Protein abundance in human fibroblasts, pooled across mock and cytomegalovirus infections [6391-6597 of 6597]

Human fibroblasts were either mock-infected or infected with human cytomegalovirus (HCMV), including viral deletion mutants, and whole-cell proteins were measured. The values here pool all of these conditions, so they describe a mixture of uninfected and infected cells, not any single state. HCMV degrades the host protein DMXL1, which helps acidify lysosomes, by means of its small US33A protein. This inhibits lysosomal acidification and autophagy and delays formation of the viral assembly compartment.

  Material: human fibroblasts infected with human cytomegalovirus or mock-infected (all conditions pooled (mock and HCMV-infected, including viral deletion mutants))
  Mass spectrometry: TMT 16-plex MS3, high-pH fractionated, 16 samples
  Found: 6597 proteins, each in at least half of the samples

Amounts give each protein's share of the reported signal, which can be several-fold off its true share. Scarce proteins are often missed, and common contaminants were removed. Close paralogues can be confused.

| symbol | matched species | amount (ppm) |
| --- | --- | --- |
| ZNF629 | Homo sapiens | 5.4 |
| GPATCH2L | Homo sapiens | 5.4 |
| SH2D5 | Homo sapiens | 5.4 |
| OAS2 | Homo sapiens | 5.3 |
| KSR1 | Homo sapiens | 5.3 |
| FBXO11 | Homo sapiens | 5.3 |
| AP3M2 | Homo sapiens | 5.3 |
| POLA2 | Homo sapiens | 5.3 |
| AFG1L | Homo sapiens | 5.3 |
| DCAF11 | Homo sapiens | 5.3 |
| ZNRF2 | Homo sapiens | 5.3 |
| FTL | Homo sapiens | 5.3 |
| TMEM222 | Homo sapiens | 5.3 |
| MDM1 | Homo sapiens | 5.3 |
| NACC1 | Homo sapiens | 5.3 |
| RNF5 | Homo sapiens | 5.3 |
| STXBP6 | Homo sapiens | 5.3 |
| L3HYPDH | Homo sapiens | 5.3 |
| MAPK12 | Homo sapiens | 5.3 |
| MIGA2 | Homo sapiens | 5.2 |
| RPGR | Homo sapiens | 5.2 |
| SNX16 | Homo sapiens | 5.2 |
| EXT2 | Homo sapiens | 5.2 |
| PRMT7 | Homo sapiens | 5.2 |
| NFKBIE | Homo sapiens | 5.2 |
| KIAA0513 | Homo sapiens | 5.2 |
| TRAF4 | Homo sapiens | 5.1 |
| CEP83 | Homo sapiens | 5.1 |
| PARP14 | Homo sapiens | 5.1 |
| SSH2 | Homo sapiens | 5.1 |
| SORT1 | Homo sapiens | 5.1 |
| COL2A1 | Homo sapiens | 5.1 |
| RPAIN | Homo sapiens | 5.1 |
| NOA1 | Homo sapiens | 5.1 |
| AMER1 | Homo sapiens | 5.1 |
| JARID2 | Homo sapiens | 5.1 |
| FILIP1L | Homo sapiens | 5 |
| BCL2L1 | Homo sapiens | 5 |
| JAG1 | Homo sapiens | 5 |
| AGAP3 | Homo sapiens | 5 |
| BCL2L11 | Homo sapiens | 5 |
| TIMM10B | Homo sapiens | 5 |
| SLC26A6 | Homo sapiens | 4.9 |
| NTN4 | Homo sapiens | 4.9 |
| ARHGAP23 | Homo sapiens | 4.9 |
| SMDT1 | Homo sapiens | 4.9 |
| SEPHS2 | Homo sapiens | 4.9 |
| ZNF574 | Homo sapiens | 4.9 |
| FAM8A1 | Homo sapiens | 4.9 |
| DNAH6 | Homo sapiens | 4.9 |
| CMC2 | Homo sapiens | 4.9 |
| PGAP6 | Homo sapiens | 4.8 |
| RGPD2 | Homo sapiens | 4.8 |
| RWDD1 | Homo sapiens | 4.8 |
| BBS7 | Homo sapiens | 4.8 |
| NEIL2 | Homo sapiens | 4.8 |
| SMIM13 | Homo sapiens | 4.8 |
| NEDD4L | Homo sapiens | 4.8 |
| HIVEP1 | Homo sapiens | 4.8 |
| DCAF8L2 | Homo sapiens | 4.8 |
| GTPBP3 | Homo sapiens | 4.8 |
| KANSL3 | Homo sapiens | 4.7 |
| LYSMD1 | Homo sapiens | 4.7 |
| CCDC80 | Homo sapiens | 4.7 |
| SLC35B3 | Homo sapiens | 4.7 |
| CEP295 | Homo sapiens | 4.7 |
| RFFL | Homo sapiens | 4.7 |
| MYO19 | Homo sapiens | 4.7 |
| SEMA3B | Homo sapiens | 4.7 |
| ABCB8 | Homo sapiens | 4.7 |
| RAB27B | Homo sapiens | 4.6 |
| ZNF512B | Homo sapiens | 4.6 |
| MCRS1 | Homo sapiens | 4.6 |
| NADSYN1 | Homo sapiens | 4.6 |
| CORO2B | Homo sapiens | 4.6 |
| NID1 | Homo sapiens | 4.6 |
| ANKRD11 | Homo sapiens | 4.6 |
| RAF1 | Homo sapiens | 4.6 |
| GPX1 | Homo sapiens | 4.5 |
| GORASP1 | Homo sapiens | 4.5 |
| AMY1A | Homo sapiens | 4.5 |
| EVC2 | Homo sapiens | 4.5 |
| ARL6IP6 | Homo sapiens | 4.5 |
| NHSL1 | Homo sapiens | 4.5 |
| SSU72 | Homo sapiens | 4.5 |
| CEP135 | Homo sapiens | 4.5 |
| GARRE1 | Homo sapiens | 4.5 |
| POMGNT2 | Homo sapiens | 4.4 |
| MAP3K1 | Homo sapiens | 4.4 |
| AEBP1 | Homo sapiens | 4.4 |
| C8orf82 | Homo sapiens | 4.4 |
| CAMKK1 | Homo sapiens | 4.4 |
| JAK1 | Homo sapiens | 4.4 |
| SCAP | Homo sapiens | 4.4 |
| LZTR1 | Homo sapiens | 4.3 |
| TRIM37 | Homo sapiens | 4.3 |
| LPAR1 | Homo sapiens | 4.3 |
| CEP250 | Homo sapiens | 4.2 |
| RECQL5 | Homo sapiens | 4.2 |
| RUBCN | Homo sapiens | 4.2 |
| TEAD3 | Homo sapiens | 4.2 |
| ARV1 | Homo sapiens | 4.1 |
| ADNP2 | Homo sapiens | 4.1 |
| MMTAG2 | Homo sapiens | 4.1 |
| METAP1D | Homo sapiens | 4.1 |
| STX10 | Homo sapiens | 4 |
| RETREG3 | Homo sapiens | 4 |
| PISD | Homo sapiens | 4 |
| UBAC2 | Homo sapiens | 4 |
| MSANTD2 | Homo sapiens | 4 |
| SYNGR1 | Homo sapiens | 4 |
| NFKBIL1 | Homo sapiens | 4 |
| SCOC | Homo sapiens | 3.9 |
| LOXL4 | Homo sapiens | 3.9 |
| MAFF | Homo sapiens | 3.9 |
| ANKIB1 | Homo sapiens | 3.9 |
| DGKE | Homo sapiens | 3.9 |
| OSTC | Homo sapiens | 3.9 |
| CBLL1 | Homo sapiens | 3.8 |
| PTRH1 | Homo sapiens | 3.8 |
| TSPAN4 | Homo sapiens | 3.8 |
| TRPC4AP | Homo sapiens | 3.8 |
| ABHD2 | Homo sapiens | 3.8 |
| ZNF428 | Homo sapiens | 3.7 |
| ICAM5 | Homo sapiens | 3.7 |
| FBXO42 | Homo sapiens | 3.7 |
| KRIT1 | Homo sapiens | 3.7 |
| RBM45 | Homo sapiens | 3.7 |
| IL18 | Homo sapiens | 3.6 |
| PTPRA | Homo sapiens | 3.6 |
| DPP8 | Homo sapiens | 3.6 |
| EIF3C | Homo sapiens | 3.6 |
| C1QTNF3 | Homo sapiens | 3.6 |
| NAB1 | Homo sapiens | 3.5 |
| FGFR1 | Homo sapiens | 3.5 |
| MITF | Homo sapiens | 3.5 |
| SYVN1 | Homo sapiens | 3.5 |
| CLCN3 | Homo sapiens | 3.4 |
| RNF150 | Homo sapiens | 3.4 |
| FZD7 | Homo sapiens | 3.4 |
| HPS6 | Homo sapiens | 3.4 |
| ADCK1 | Homo sapiens | 3.4 |
| ZNF579 | Homo sapiens | 3.3 |
| PIEZO1 | Homo sapiens | 3.3 |
| DUSP19 | Homo sapiens | 3.3 |
| PHLPP1 | Homo sapiens | 3.3 |
| TTYH3 | Homo sapiens | 3.3 |
| MPV17L2 | Homo sapiens | 3.2 |
| INPP4A | Homo sapiens | 3.2 |
| UBE2E2 | Homo sapiens | 3.2 |
| MYO1F | Homo sapiens | 3.2 |
| CABLES1 | Homo sapiens | 3.2 |
| UL147 | Human cytomegalovirus | 3.2 |
| TNFAIP3 | Homo sapiens | 3.2 |
| RDH10 | Homo sapiens | 3.1 |
| TNFRSF10A | Homo sapiens | 3 |
| ZFP36L1 | Homo sapiens | 3 |
| PRRX2 | Homo sapiens | 3 |
| RFXANK | Homo sapiens | 3 |
| ZBTB1 | Homo sapiens | 3 |
| CDR2 | Homo sapiens | 3 |
| LRIG2 | Homo sapiens | 3 |
| AGPAT1 | Homo sapiens | 2.9 |
| PLCXD3 | Homo sapiens | 2.9 |
| IGF1R | Homo sapiens | 2.9 |
| RAD54B | Homo sapiens | 2.9 |
| RRN3 | Homo sapiens | 2.9 |
| UL144 | Human cytomegalovirus | 2.8 |
| ZC3H8 | Homo sapiens | 2.8 |
| SH3BP5 | Homo sapiens | 2.8 |
| PTDSS2 | Homo sapiens | 2.8 |
| TRAPPC14 | Homo sapiens | 2.8 |
| USP54 | Homo sapiens | 2.7 |
| RBKS | Homo sapiens | 2.7 |
| PHLDB2 | Homo sapiens | 2.7 |
| SDCCAG8 | Homo sapiens | 2.7 |
| TSR3 | Homo sapiens | 2.7 |
| B4GAT1 | Homo sapiens | 2.7 |
| TTL | Homo sapiens | 2.6 |
| EZH1 | Homo sapiens | 2.6 |
| FAM222B | Homo sapiens | 2.6 |
| TNRC6C | Homo sapiens | 2.6 |
| FAM117B | Homo sapiens | 2.5 |
| UL91 | Human cytomegalovirus | 2.5 |
| GLI3 | Homo sapiens | 2.4 |
| POLR1H | Homo sapiens | 2.4 |
| CDC42EP2 | Homo sapiens | 2.3 |
| BRWD1 | Homo sapiens | 2.3 |
| KIRREL1 | Homo sapiens | 2.3 |
| UL14 | Human cytomegalovirus | 2.3 |
| CBFA2T3 | Homo sapiens | 2.3 |
| JMJD7 | Homo sapiens | 2.3 |
| MPLKIP | Homo sapiens | 2.2 |
| MBP | Homo sapiens | 2.1 |
| LBH | Homo sapiens | 2.1 |
| KLHDC8B | Homo sapiens | 2 |
| MGA | Homo sapiens | 2 |
| CSNK1D | Homo sapiens | 1.9 |
| PIGA | Homo sapiens | 1.8 |
| KAZN | Homo sapiens | 1.7 |
| TNFRSF1B | Homo sapiens | 1.7 |
| FRAS1 | Homo sapiens | 1.5 |
| ZFPM2 | Homo sapiens | 1.5 |
| FBXO31 | Homo sapiens | 1.3 |
| AMD1 | Homo sapiens | 1.2 |
| CMTM3 | Homo sapiens | 1.1 |
| GLIPR1 | Homo sapiens | 0.74 |